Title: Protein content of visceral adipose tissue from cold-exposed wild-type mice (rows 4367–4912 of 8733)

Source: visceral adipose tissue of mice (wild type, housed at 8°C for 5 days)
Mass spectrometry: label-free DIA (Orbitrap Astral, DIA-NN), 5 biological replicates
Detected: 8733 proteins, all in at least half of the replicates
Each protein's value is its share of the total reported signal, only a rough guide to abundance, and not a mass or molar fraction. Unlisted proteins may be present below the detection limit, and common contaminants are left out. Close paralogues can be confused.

rank,gene,share (ppm),found in
4367,Hdhd3,6.3,5/5
4368,Pcmtd1,6.3,5/5
4369,Cbx5,6.3,5/5
4370,Ttc1,6.3,5/5
4371,Pdgfrb,6.3,5/5
4372,Nr2c2,6.3,5/5
4373,Zc2hc1a,6.3,5/5
4374,Maea,6.3,5/5
4375,Plekha2,6.3,5/5
4376,Nudt16l1,6.3,5/5
4377,P01655,6.3,5/5
4378,Jpt2,6.3,5/5
4379,Arhgef17,6.2,5/5
4380,Znfx1,6.2,5/5
4381,Pdcd4,6.2,5/5
4382,Hikeshi,6.2,5/5
4383,Isca1,6.2,5/5
4384,Mapda,6.2,5/5
4385,Urgcp,6.2,5/5
4386,Mtco1,6.2,5/5
4387,Ccdc91,6.2,5/5
4388,Paxip1,6.2,5/5
4389,Stap1,6.2,5/5
4390,Mrpl53,6.2,5/5
4391,Rnf40,6.2,5/5
4392,Elp2,6.2,5/5
4393,Habp2,6.1,5/5
4394,Stau1,6.1,5/5
4395,Mfsd8,6.1,5/5
4396,Idi1,6.1,5/5
4397,Pip5k1c,6.1,5/5
4398,Clasp1,6.1,5/5
4399,Guf1,6.1,5/5
4400,Usp33,6.1,5/5
4401,Crocc,6.1,5/5
4402,Iglc3,6.1,5/5
4403,Vta1,6.1,5/5
4404,Ppp4r1,6.1,5/5
4405,Ano1,6.1,5/5
4406,Tnfaip3,6.1,5/5
4407,Sin3a,6.1,5/5
4408,P10404,6.1,5/5
4409,Pla2g4a,6.1,5/5
4410,Strip1,6,5/5
4411,Wfs1,6,5/5
4412,Adgre1,6,5/5
4413,L2hgdh,6,5/5
4414,Chmp7,6,5/5
4415,Cmtm6,6,5/5
4416,Rpp30,6,5/5
4417,Rit1,6,5/5
4418,Wdr12,6,5/5
4419,Dynlt3,6,5/5
4420,Nemf,6,5/5
4421,Psme4,6,5/5
4422,Afg3l1,6,5/5
4423,Ogfod3,6,5/5
4424,Rhbdd2,6,5/5
4425,Tspan15,6,5/5
4426,RO60,6,5/5
4427,Cxadr,6,5/5
4428,Eloa,6,5/5
4429,Ctnnbl1,6,5/5
4430,Tpm2,6,5/5
4431,Pex11g,6,5/5
4432,Aldh18a1,6,5/5
4433,Fbxo45,5.9,5/5
4434,Rabgef1,5.9,5/5
4435,Fut11,5.9,5/5
4436,Pdp1,5.9,5/5
4437,Rpp25l,5.9,5/5
4438,Selenoh,5.9,5/5
4439,Llgl1,5.9,5/5
4440,Trmt11,5.9,5/5
4441,Zswim8,5.9,5/5
4442,Atrx,5.9,5/5
4443,Taok3,5.9,5/5
4444,Mrpl1,5.9,5/5
4445,Ilkap,5.9,5/5
4446,Ankrd54,5.9,5/5
4447,Sart1,5.9,5/5
4448,Phyh,5.9,5/5
4449,Ppp3r1,5.9,5/5
4450,Kyat1,5.9,5/5
4451,Smc2,5.9,5/5
4452,Mgat2,5.9,5/5
4453,Tsc22d2,5.9,5/5
4454,Akap9,5.8,5/5
4455,Nolc1,5.8,5/5
4456,Tnfaip8l2,5.8,5/5
4457,Wdr47,5.8,5/5
4458,Efemp2,5.8,5/5
4459,Cul7,5.8,5/5
4460,Tmem175,5.8,5/5
4461,Pklr,5.8,5/5
4462,Tcaf2,5.8,5/5
4463,P01786,5.8,5/5
4464,Rgs19,5.8,5/5
4465,Larp4b,5.8,5/5
4466,Slc15a4,5.8,5/5
4467,Stk38l,5.8,5/5
4468,Mrps14,5.8,5/5
4469,Luc7l3,5.8,5/5
4470,Bola3,5.8,5/5
4471,Hoga1,5.8,5/5
4472,Gtf2f1,5.8,5/5
4473,Thoc2,5.7,5/5
4474,Nudt18,5.7,5/5
4475,Cmc2,5.7,5/5
4476,Clcn6,5.7,5/5
4477,Tlr3,5.7,5/5
4478,Dgke,5.7,5/5
4479,Tyw1,5.7,5/5
4480,Sphk2,5.7,5/5
4481,Gimap8,5.7,5/5
4482,Tango6,5.7,5/5
4483,Trappc6a,5.7,5/5
4484,Mib1,5.7,5/5
4485,Ralgapa2,5.7,5/5
4486,Jam3,5.7,5/5
4487,Nes,5.7,5/5
4488,Scara5,5.7,5/5
4489,Papola,5.7,5/5
4490,Notch1,5.7,5/5
4491,Rnf170,5.7,5/5
4492,Tns3,5.7,5/5
4493,Rchy1,5.7,5/5
4494,Irak1,5.7,5/5
4495,Upk1b,5.7,5/5
4496,Lysmd1,5.7,5/5
4497,Il1rn,5.7,4/5
4498,Crebbp,5.7,5/5
4499,Reps1,5.7,5/5
4500,Abca7,5.6,5/5
4501,Mrps33,5.6,5/5
4502,Parn,5.6,5/5
4503,Chlsn,5.6,5/5
4504,Chid1,5.6,5/5
4505,Ahsa2,5.6,5/5
4506,Exosc6,5.6,5/5
4507,Smcr8,5.6,5/5
4508,Pdpk1,5.6,5/5
4509,Brap,5.6,5/5
4510,Fibp,5.6,5/5
4511,Nod1,5.6,5/5
4512,Sec11c,5.6,5/5
4513,Gpc6,5.6,5/5
4514,Rmdn2,5.6,5/5
4515,Pak1ip1,5.6,5/5
4516,Rint1,5.6,5/5
4517,Mcl1,5.6,5/5
4518,Mios,5.6,5/5
4519,Polb,5.6,5/5
4520,Gpkow,5.6,5/5
4521,Ddx24,5.6,5/5
4522,Cd84,5.6,5/5
4523,Brd4,5.6,5/5
4524,Chchd1,5.6,5/5
4525,Ifit1,5.6,5/5
4526,Fbxw2,5.5,5/5
4527,Epb41l3,5.5,5/5
4528,Tm6sf1,5.5,5/5
4529,Ogfod2,5.5,3/5
4530,Them6,5.5,5/5
4531,Scamp5,5.5,5/5
4532,Wdr6,5.5,5/5
4533,Bpnt2,5.5,5/5
4534,Mxra8,5.5,5/5
4535,Ifih1,5.5,5/5
4536,Cfap418,5.5,5/5
4537,Plcl2,5.5,5/5
4538,Sh3bgrl2,5.5,5/5
4539,Tfb2m,5.5,5/5
4540,Slc25a17,5.5,5/5
4541,Rnf7,5.5,5/5
4542,Rmnd1,5.5,5/5
4543,Ap4m1,5.5,5/5
4544,Snx8,5.5,5/5
4545,Ifi35,5.5,5/5
4546,Fkbp7,5.5,5/5
4547,Dnlz,5.5,5/5
4548,Cpd,5.5,5/5
4549,Carmil1,5.5,5/5
4550,Tesk2,5.5,3/5
4551,Sult2a8,5.5,4/5
4552,Cdc123,5.5,5/5
4553,Gnpnat1,5.5,5/5
4554,Slc27a2,5.5,4/5
4555,Arl6ip6,5.5,5/5
4556,Necap1,5.5,5/5
4557,Krt18,5.4,5/5
4558,Rnf214,5.4,5/5
4559,Mrpl49,5.4,5/5
4560,Pithd1,5.4,5/5
4561,Rai14,5.4,5/5
4562,Aox3,5.4,5/5
4563,Mrps18b,5.4,5/5
4564,Srp9,5.4,5/5
4565,Adamtsl4,5.4,5/5
4566,Map3k5,5.4,5/5
4567,Tbc1d5,5.4,5/5
4568,Fars2,5.4,5/5
4569,Marveld1,5.4,5/5
4570,Ring1,5.4,5/5
4571,Sp100,5.4,5/5
4572,Azi2,5.4,5/5
4573,Ankrd13a,5.3,5/5
4574,Arhgap26,5.3,5/5
4575,Hps6,5.3,5/5
4576,Srp19,5.3,5/5
4577,Tbc1d2,5.3,5/5
4578,Pid1,5.3,5/5
4579,Wwtr1,5.3,5/5
4580,Kin,5.3,5/5
4581,Galns,5.3,5/5
4582,Mrpl12,5.3,5/5
4583,Gtf3c4,5.3,5/5
4584,Gpx8,5.3,5/5
4585,Ikbkg,5.3,5/5
4586,Fkbp11,5.3,5/5
4587,Bsdc1,5.3,5/5
4588,Kcnab2,5.3,5/5
4589,Scaf1,5.3,5/5
4590,Yars2,5.3,5/5
4591,Synj1,5.3,5/5
4592,Smad5,5.3,5/5
4593,Aph1a,5.3,5/5
4594,Pla2g6,5.3,5/5
4595,Rplp2,5.2,5/5
4596,Card19,5.2,5/5
4597,Chmp6,5.2,5/5
4598,Pi4kb,5.2,5/5
4599,Cyth1,5.2,5/5
4600,Igfbp4,5.2,5/5
4601,Rbpj,5.2,5/5
4602,Rufy3,5.2,5/5
4603,Taf12,5.2,5/5
4604,Slc4a4,5.2,5/5
4605,Commd10,5.2,5/5
4606,Adi1,5.2,5/5
4607,Pisd,5.2,5/5
4608,Tmem201,5.2,5/5
4609,B3galt2,5.2,5/5
4610,Myd88,5.2,5/5
4611,Shq1,5.2,5/5
4612,Nucb2,5.2,5/5
4613,Dus3l,5.2,5/5
4614,Crbn,5.2,5/5
4615,Slc30a1,5.2,5/5
4616,Ppp1r14a,5.2,5/5
4617,Cox7a2l,5.2,5/5
4618,Mtus1,5.1,5/5
4619,Pdf,5.1,5/5
4620,Ccdc12,5.1,5/5
4621,Eef2k,5.1,5/5
4622,Pnpla6,5.1,5/5
4623,Oas1a,5.1,5/5
4624,Txn2,5.1,5/5
4625,Mtmr3,5.1,5/5
4626,Limk1,5.1,5/5
4627,Sec61a2,5.1,5/5
4628,Wdsub1,5.1,5/5
4629,Mff,5.1,5/5
4630,Sik3,5.1,5/5
4631,Cdc34,5.1,5/5
4632,Edem2,5,5/5
4633,Vcpip1,5,5/5
4634,Tmem87b,5,5/5
4635,Slc36a2,5,5/5
4636,Fam76b,5,5/5
4637,Tp53rkb,5,5/5
4638,Pgap1,5,5/5
4639,Hccs,5,5/5
4640,Capn7,5,5/5
4641,Clcc1,5,5/5
4642,Dolk,5,5/5
4643,Krit1,5,5/5
4644,Adck1,5,5/5
4645,Lrrc8c,5,5/5
4646,Ctso,5,5/5
4647,Kifap3,5,5/5
4648,Prkab1,5,5/5
4649,Noct,5,5/5
4650,Trio,5,5/5
4651,Peak1,5,5/5
4652,Rgs10,5,5/5
4653,Paqr4,5,5/5
4654,Gipc1,5,5/5
4655,Mtmr1,5,5/5
4656,Pcbd1,5,5/5
4657,Xylb,4.9,5/5
4658,Cmtm4,4.9,5/5
4659,Cd209b,4.9,5/5
4660,Wdr91,4.9,5/5
4661,Wbp11,4.9,5/5
4662,Commd9,4.9,5/5
4663,Adam23,4.9,4/5
4664,Tatdn1,4.9,5/5
4665,Ubr3,4.9,5/5
4666,Bltp2,4.9,5/5
4667,Nop10,4.9,5/5
4668,Bop1,4.9,5/5
4669,Fcer1g,4.9,5/5
4670,Tmem168,4.9,5/5
4671,Tacc2,4.9,5/5
4672,Clmn,4.9,5/5
4673,Ap1g2,4.9,5/5
4674,Ccdc9b,4.9,5/5
4675,Pla2g12a,4.9,5/5
4676,Arl5a,4.9,5/5
4677,Pip5k1a,4.9,5/5
4678,Asb13,4.9,3/5
4679,Dhx36,4.9,5/5
4680,Igfbp3,4.9,5/5
4681,Osmr,4.9,5/5
4682,Arhgap30,4.9,5/5
4683,Parl,4.9,5/5
4684,Plscr1,4.9,5/5
4685,Ap1s2,4.9,5/5
4686,Porcn,4.9,5/5
4687,Tmt1b,4.8,5/5
4688,Chp2,4.8,5/5
4689,F8a1,4.8,5/5
4690,Clptm1l,4.8,5/5
4691,Mrpl57,4.8,5/5
4692,Cpsf3,4.8,5/5
4693,Q8WUR0,4.8,5/5
4694,Grk6,4.8,5/5
4695,Vma22,4.8,5/5
4696,Ccdc127,4.8,5/5
4697,Tbc1d20,4.8,5/5
4698,Hgfac,4.8,5/5
4699,Cmip,4.8,5/5
4700,Pfdn6,4.8,5/5
4701,Tsc22d3,4.8,5/5
4702,Samd4a,4.8,5/5
4703,Fbxo7,4.8,5/5
4704,Igfbp5,4.8,5/5
4705,Prxl2c,4.8,5/5
4706,Nubp2,4.8,5/5
4707,Eif1a,4.8,5/5
4708,Cln8,4.8,5/5
4709,Mrps10,4.8,5/5
4710,Itga3,4.8,5/5
4711,Smad4,4.8,5/5
4712,Os9,4.8,5/5
4713,Rab29,4.8,5/5
4714,Adam15,4.8,5/5
4715,Ncbp1,4.8,5/5
4716,Mepce,4.8,5/5
4717,Slc12a2,4.7,5/5
4718,Prrc2a,4.7,5/5
4719,Sspn,4.7,5/5
4720,Gfod1,4.7,5/5
4721,Arap3,4.7,5/5
4722,Tmem106a,4.7,5/5
4723,Gas7,4.7,5/5
4724,Exosc3,4.7,5/5
4725,Sumf1,4.7,5/5
4726,Tcf25,4.7,5/5
4727,Fcgr1,4.7,5/5
4728,Rgs7,4.7,5/5
4729,Galc,4.7,5/5
4730,Amfr,4.7,5/5
4731,Cbx8,4.7,5/5
4732,Heatr6,4.7,5/5
4733,Pik3ca,4.7,5/5
4734,Kptn,4.7,5/5
4735,Wdr45,4.7,5/5
4736,Mrpl11,4.7,5/5
4737,Ppp1r1a,4.7,5/5
4738,Maco1,4.7,5/5
4739,Anapc4,4.7,5/5
4740,Zeb2,4.7,5/5
4741,Ldb3,4.7,5/5
4742,Dmgdh,4.7,4/5
4743,Tusc3,4.7,5/5
4744,Eif2ak2,4.7,5/5
4745,Mrpl14,4.7,5/5
4746,Ciao3,4.7,5/5
4747,Grwd1,4.7,5/5
4748,Safb2,4.7,5/5
4749,Afap1,4.7,5/5
4750,Pex6,4.7,5/5
4751,Gbp5,4.7,5/5
4752,Aldh1b1,4.6,5/5
4753,Txndc9,4.6,5/5
4754,Sympk,4.6,5/5
4755,Syf2,4.6,5/5
4756,Stk11,4.6,5/5
4757,Nelfcd,4.6,5/5
4758,Fdx1,4.6,5/5
4759,Fam50a,4.6,5/5
4760,Pars2,4.6,5/5
4761,Epm2aip1,4.6,5/5
4762,Gstm3,4.6,3/5
4763,Rrp1,4.6,5/5
4764,Rnf31,4.6,5/5
4765,Chmp2b,4.6,5/5
4766,S100a1,4.6,4/5
4767,Atg4b,4.6,5/5
4768,Phc3,4.6,5/5
4769,Tnc,4.6,5/5
4770,Cd109,4.6,5/5
4771,Terf2,4.6,5/5
4772,Malt1,4.6,5/5
4773,Pml,4.6,5/5
4774,Gabpa,4.6,5/5
4775,Pds5a,4.5,5/5
4776,Dpcd,4.5,5/5
4777,Nucks1,4.5,5/5
4778,Rnf135,4.5,5/5
4779,Reck,4.5,5/5
4780,Anapc5,4.5,5/5
4781,Mtm1,4.5,5/5
4782,Ldlrap1,4.5,5/5
4783,She,4.5,5/5
4784,Rnf14,4.5,5/5
4785,Asap2,4.5,5/5
4786,Phax,4.5,5/5
4787,Ddr2,4.5,5/5
4788,Ftcd,4.5,5/5
4789,Nedd9,4.5,5/5
4790,Rps6kb2,4.5,5/5
4791,Xrcc6,4.5,5/5
4792,Fap,4.5,5/5
4793,Syn1,4.5,5/5
4794,B4galt1,4.5,5/5
4795,Mrpl40,4.5,5/5
4796,Ik,4.5,5/5
4797,Zng1,4.5,5/5
4798,Map2k6,4.4,5/5
4799,Plpp1,4.4,5/5
4800,Cnnm3,4.4,5/5
4801,Sppl2a,4.4,5/5
4802,Arid1a,4.4,5/5
4803,Prkci,4.4,5/5
4804,Ercc4,4.4,5/5
4805,Adamts5,4.4,5/5
4806,Ctc1,4.4,5/5
4807,Eef1a2,4.4,5/5
4808,Pycard,4.4,5/5
4809,Wnk2,4.4,3/5
4810,Pgs1,4.4,5/5
4811,Dnajb2,4.4,5/5
4812,Arhgef10,4.4,5/5
4813,Szrd1,4.4,5/5
4814,Nfyc,4.4,5/5
4815,Acsm5,4.4,5/5
4816,Ndc1,4.4,5/5
4817,Hdac10,4.4,5/5
4818,Ccdc69,4.4,5/5
4819,Zfyve16,4.4,5/5
4820,Arhgap35,4.4,5/5
4821,Ripk2,4.4,5/5
4822,Natd1,4.4,5/5
4823,Sfr1,4.4,5/5
4824,Ears2,4.4,5/5
4825,Klhl22,4.4,5/5
4826,Afmid,4.3,4/5
4827,Rcn2,4.3,5/5
4828,Reep1,4.3,5/5
4829,Ppp4r3a,4.3,5/5
4830,Robo4,4.3,5/5
4831,Cars2,4.3,5/5
4832,Acot8,4.3,5/5
4833,Tut7,4.3,5/5
4834,Ampd2,4.3,5/5
4835,Mup20,4.3,5/5
4836,Rab23,4.3,5/5
4837,Tvp23b,4.3,5/5
4838,Ankrd27,4.3,5/5
4839,Basp1,4.3,5/5
4840,Fut8,4.3,5/5
4841,Nhp2,4.3,5/5
4842,Mipep,4.3,5/5
4843,Cd302,4.3,5/5
4844,Trafd1,4.3,5/5
4845,Pom121,4.3,5/5
4846,Smndc1,4.2,5/5
4847,Pdgfra,4.2,5/5
4848,Q9CYI0,4.2,5/5
4849,Mrpl47,4.2,5/5
4850,Msr1,4.2,5/5
4851,Dpp8,4.2,5/5
4852,Uchl1,4.2,5/5
4853,Ablim2,4.2,5/5
4854,Coq10b,4.2,5/5
4855,Phip,4.2,5/5
4856,Alkbh5,4.2,5/5
4857,Thyn1,4.2,5/5
4858,Scaf4,4.2,5/5
4859,Kti12,4.2,5/5
4860,Znf185,4.2,5/5
4861,Idua,4.2,5/5
4862,Zpr1,4.2,5/5
4863,Cnnm2,4.2,5/5
4864,Ncf1,4.2,5/5
4865,Synpo,4.2,5/5
4866,Wdr20,4.2,5/5
4867,Serpina3c,4.2,5/5
4868,Bccip,4.2,5/5
4869,Vti1a,4.1,5/5
4870,Fdft1,4.1,5/5
4871,Ssh3,4.1,5/5
4872,Stk25,4.1,5/5
4873,Rbm22,4.1,5/5
4874,Ccnh,4.1,5/5
4875,Fam20b,4.1,5/5
4876,Elac2,4.1,5/5
4877,Mfsd5,4.1,5/5
4878,C9orf72,4.1,5/5
4879,Wdfy4,4.1,5/5
4880,Gmfg,4.1,5/5
4881,IntS13,4.1,5/5
4882,Abcc4,4.1,5/5
4883,Ncoa5,4.1,5/5
4884,Aif1,4.1,5/5
4885,Ythdf2,4.1,5/5
4886,Ighv1-61,4.1,5/5
4887,Dhx30,4.1,5/5
4888,Fhip2a,4.1,5/5
4889,Ndufb2,4.1,5/5
4890,Sf3b5,4.1,5/5
4891,Gatb,4.1,5/5
4892,Cmc1,4,5/5
4893,Apbb2,4,5/5
4894,Ncbp2,4,5/5
4895,Dapk1,4,5/5
4896,Thoc3,4,5/5
4897,Dse,4,5/5
4898,Ip6k1,4,5/5
4899,Dnase1l1,4,5/5
4900,Ube2q1,4,5/5
4901,Nelfb,4,5/5
4902,Ric3,4,5/5
4903,Mcm6,4,5/5
4904,Jam2,4,5/5
4905,Ppwd1,4,5/5
4906,Akr1d1,4,4/5
4907,Ints4,4,5/5
4908,Nasp,4,5/5
4909,Ppp1r12b,4,5/5
4910,Ptprs,4,5/5
4911,Golga1,4,5/5
4912,Magi1,4,5/5